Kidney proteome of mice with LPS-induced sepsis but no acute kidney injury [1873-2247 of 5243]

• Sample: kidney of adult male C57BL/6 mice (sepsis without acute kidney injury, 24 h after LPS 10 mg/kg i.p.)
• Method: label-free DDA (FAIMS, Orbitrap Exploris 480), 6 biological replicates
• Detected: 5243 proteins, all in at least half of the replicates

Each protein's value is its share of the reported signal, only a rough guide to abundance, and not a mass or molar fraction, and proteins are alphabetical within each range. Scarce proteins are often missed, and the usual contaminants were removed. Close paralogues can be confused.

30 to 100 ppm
Symbol	Accession
A1cf	Q5YD48
Aars2	Q14CH7
Abcb10	Q9JI39
Abcc1	O35379
Abcf1	Q6P542
Ablim1	Q8K4G5
Abracl	Q4KML4
Acot11	Q8VHQ9
Acsl4	Q9QUJ7
Actr1b	Q8R5C5
Acyp1	P56376
Adam10	O35598
Adss2	P46664
Afg1l	Q3V384
Akap9	Q70FJ1
Akr1b7	P21300
Akr1c13	Q8VC28
Aldh1a1	P24549
Amdhd2	Q8JZV7
Ank1	Q02357
Anks4b	Q8K3X6
Ap3m1	Q9JKC8
Apex1	P28352
Appl1	Q8K3H0
Appl2	Q8K3G9
Arfgef1	G3X9K3
Arhgap12	Q8C0D4
Arhgef7	Q9ES28
Arl1	P61211
Arl3	Q9WUL7
Asph	Q8BSY0
Atp1b3	P97370
Atp5if1	O35143
Atp6v0a1	Q9Z1G4
B2m	P01887
Bckdk	O55028
Bclaf1	Q8K019
Bid	P70444
Birc6	O88738
Bub3	Q9WVA3
C2cd2l	Q80X80
Cacybp	Q9CXW3
Casp8	O89110
Cav1	P49817
Cavin1	O54724
Cavin2	Q63918
Ccdc47	Q9D024
Cdhr2	E9Q7P9
Cdipt	Q8VDP6
Chd4	Q6PDQ2
Chmp4b	Q9D8B3
Ckb	Q04447
Clip1	Q922J3
Clptm1	Q8VBZ3
Cmas	Q99KK2
Col4a1	P02463
Cops3	O88543
Cops5	O35864
Cops6	O88545
Cops7a	Q9CZ04
Coq6	Q8R1S0
Coq7	P97478
Cox20	Q9D7J4
Cox7a1	P56392
Cpm	Q80V42
Cpne1	Q8C166
Crk	Q64010
Ctbp1	O88712
Ctsh	P49935
Cul5	Q9D5V5
Cux1	P70403
Cyp2d9	P11714
Cyp4a14	O35728
Dctn3	Q9Z0Y1
Ddx46	Q569Z5
Dek	Q7TNV0
Dhrs3	O88876
Dnajb12	Q9QYI4
Dnajc12	Q9R022
Dock1	Q8BUR4
Dpyd	Q8CHR6
Dynll1	P63168
Dynlrb1	P62627
Ecsit	Q9QZH6
Efl1	Q8C0D5
Egf	P01132
Ehd2	Q8BH64
Eif1	P48024
Eif2a	Q8BJW6
Eif3g	Q9Z1D1
Eif4e	P63073
Eif4h	Q9WUK2
Emc2	Q9CRD2
Enpp1	P06802
Epb41l5	Q8BGS1
Eppk1	Q8R0W0
Eps15	P42567
Erh	P84089
Ermp1	Q3UVK0
Ewsr1	Q61545
Exoc4	O35382
Exoc7	O35250
Exoc8	Q6PGF7
Exosc6	Q8BTW3
F11r	O88792
Faf1	P54731
Fam210a	Q8BGY7
Fam3c	Q91VU0
Fars2	Q99M01
Fbl	P35550
Fbn1	Q61554
Fcho2	Q3UQN2
Fhl3	Q9R059
Flii	Q9JJ28
Flnc	Q8VHX6
Fmo4	Q8VHG0
Fnbp1	Q80TY0
Fundc2	Q9D6K8
Gaa	P70699
Galnt11	Q921L8
Gapvd1	Q6PAR5
Gcsh	Q91WK5
Gfer	P56213
Gfm2	Q8R2Q4
Gfus	P23591
Ggct	Q9D7X8
Git1	Q68FF6
Gns	Q8BFR4
Gopc	Q8BH60
Gpaa1	Q9WTK3
Gpam	Q61586
Gpc4	P51655
Gripap1	Q8VD04
Gtf2i	Q9ESZ8
H2-Ab1	P14483
Hacd3	Q8K2C9
Hdac1	O09106
Hdhd3	Q9CYW4
Heatr5b	Q8C547
Hectd1	Q69ZR2
Hip1r	Q9JKY5
Hm13	Q9D8V0
Hnrnpa0	Q9CX86
Hnrnpll	Q921F4
Hnrnpul1	Q8VDM6
Hrg	Q9ESB3
Hsd17b12	O70503
Hspa14	Q99M31
Hspa4l	P48722
Htatip2	Q9Z2G9
Iba57	Q8CAK1
Icam1	P13597
Ifi211	P0DOV1
Ipo5	Q8BKC5
Ist1	Q9CX00
Itih1	Q61702
Ivns1abp	Q920Q8
Iyd	Q9DCX8
Kctd12	Q6WVG3
Khdrbs1	Q60749
Kif21a	Q9QXL2
Klhdc7a	A2APT9
Krt19	P19001
Kynu	Q9CXF0
Lnpep	Q8C129
Lrrc47	Q505F5
Lypla2	Q9WTL7
Macroh2a1	Q9QZQ8
Man2a1	P27046
Man2b2	O54782
Man2c1	Q91W89
Map2k1	P31938
Mapre2	Q8R001
Mavs	Q8VCF0
Mcat	Q8R3F5
Mesd	Q9ERE7
Met	P16056
Metap1	Q8BP48
Mfn1	Q811U4
Mix23	Q8R3Q6
Mpi	Q924M7
Mpv17l	Q99MS3
Mrpl13	Q9D1P0
Mrpl24	Q9CQ06
Mrpl39	Q9JKF7
Mrpl45	Q9D0Q7
Mrps23	Q8VE22
Mrps31	Q61733
Mrps5	Q99N87
Msi2	Q920Q6
Mta2	Q9R190
Mtdh	Q80WJ7
Mycbp	Q9EQS3
Myo1b	P46735
Naalad2	Q9CZR2
Napg	Q9CWZ7
Ncald	Q91X97
Ndrg3	Q9QYF9
Ndufaf2	Q59J78
Ndufaf4	Q9D1H6
Ndufaf7	Q9CWG8
Nes	Q6P5H2
Nfu1	Q9QZ23
Nop56	Q9D6Z1
Nt5e	Q61503
Nubpl	Q9CWD8
Nup210	Q9QY81
Osbpl3	Q9DBS9
Ostf1	Q62422
Oxsr1	Q6P9R2
P33monox	Q9DBN4
Pacs1	Q8K212
Pafah2	Q8VDG7
Pam16	Q9CQV1
Papss1	Q60967
Pcyt1a	P49586
Pdia5	Q921X9
Pecam1	Q08481
Pfas	Q5SUR0
Pgap1	Q3UUQ7
Phyhipl	Q8BGT8
Pi4k2a	Q2TBE6
Plcb3	P51432
Plrg1	Q922V4
Pmm2	Q9Z2M7
Pnpla8	Q8K1N1
Ppm1b	P36993
Ppox	P51175
Ppp1r21	Q3TDD9
Ppp2r2a	Q6P1F6
Ppp2r5e	Q61151
Prdx4	O08807
Prkar1a	Q9DBC7
Prkcd	P28867
Prmt1	Q9JIF0
Prodh2	Q8VCZ9
Prpf3	Q922U1
Prps2	Q9CS42
Prpsap2	Q8R574
Prune1	Q8BIW1
Psmd9	Q9CR00
Pspc1	Q8R326
Ptk2	P34152
Ptpn6	P29351
Pts	Q9R1Z7
Pvalb	P32848
Pygl	Q9ET01
Q6PIU9	Q6PIU9
Rab11fip3	Q8CHD8
Rab11fip5	Q8R361
Rab17	P35292
Rab21	P35282
Rab4a	P56371
Rab5b	P61021
Rabggta	Q9JHK4
Rala	P63321
Ralgapa1	Q6GYP7
Raly	Q64012
Ranbp1	P34022
Ranbp3	Q9CT10
Rbm3	O89086
Rbm39	Q8VH51
Rcn3	Q8BH97
Rdh13	Q8CEE7
Reg3b	P35230
Rheb	Q921J2
Rigi	Q6Q899
Rmdn1	Q9DCV4
Rmnd1	Q8CI78
Rpl13	P47963
Rpl15	Q9CZM2
Rpl26	P61255
Rpl27	P61358
Rpl27a	P14115
Rpl36	P47964
Rpl7	P14148
Rps13	P62301
Rps26	P62855
Rps29	P62274
Rps8	P62242
Rraga	Q80X95
S100a1	P56565
S100a10	P08207
Sae1	Q9R1T2
Safb2	Q80YR5
Sap18	O55128
Sarnp	Q9D1J3
Sat2	Q6P8J2
Scfd1	Q8BRF7
Sec24a	Q3U2P1
Sec62	Q8BU14
Sec63	Q8VHE0
Sephs1	Q8BH69
Serpina3n	Q91WP6
Setd3	Q91WC0
Sfxn3	Q91V61
Sfxn5	Q925N0
Sgk2	Q9QZS5
Sgta	Q8BJU0
Sh3bgrl	Q9JJU8
Slc12a6	Q924N4
Slc19a1	P41438
Slc25a22	Q9D6M3
Slc25a23	Q6GQS1
Slc25a24	Q8BMD8
Slc25a35	Q5SWT3
Slc25a40	Q8BGP6
Slc26a1	P58735
Slc2a2	P14246
Slc33a1	Q99J27
Slc6a18	O88576
Slc6a20b	O88575
Slc8a1	P70414
Slco1a1	Q9QXZ6
Snrnp40	Q6PE01
Snrnp70	Q62376
Snrpb2	Q9CQI7
Snrpe	P62305
Snrpf	P62307
Snx12	O70493
Snx27	Q3UHD6
Sod3	O09164
Sorbs3	Q9R1Z8
Sorl1	O88307
Spg7	Q3ULF4
Srp54	P14576
Srp68	Q8BMA6
Srrm2	Q8BTI8
Srsf2	Q62093
Stat3	P42227
Stx3	Q64704
Stxbp1	O08599
Sub1	P11031
Sun2	Q8BJS4
Surf4	Q64310
Syap1	Q9D5V6
Tars1	Q9D0R2
Tatdn1	Q6P8M1
Tcn2	O88968
Tfrc	Q62351
Thbs1	P35441
Them4	Q3UUI3
Thoc3	Q8VE80
Thumpd1	Q99J36
Timm10	P62073
Tmed5	Q9CXE7
Tmed9	Q99KF1
Tmem102	Q3UPR7
Tmem176b	Q9R1Q6
Tmem256	Q5F285
Tmem65	Q4VAE3
Tmlhe	Q91ZE0
Tnpo1	Q8BFY9
Tom1l2	Q5SRX1
Top2b	Q64511
Tpp2	Q64514
Trappc12	Q8K2L8
Trappc3	O55013
Trim25	Q61510
Trip6	Q9Z1Y4
Trmu	Q9DAT5
U2af1	Q9D883
Uchl3	Q9JKB1
Ufm1	P61961
Ufsp2	Q99K23
Vps52	Q8C754
Vrk3	Q8K3G5
Vtn	P29788
Wars1	P32921
Wdr77	Q99J09
Wdr91	Q7TMQ7
Xpnpep2	B1AVD1
Xpo7	Q9EPK7
Xrn2	Q9DBR1
Ythdf3	Q8BYK6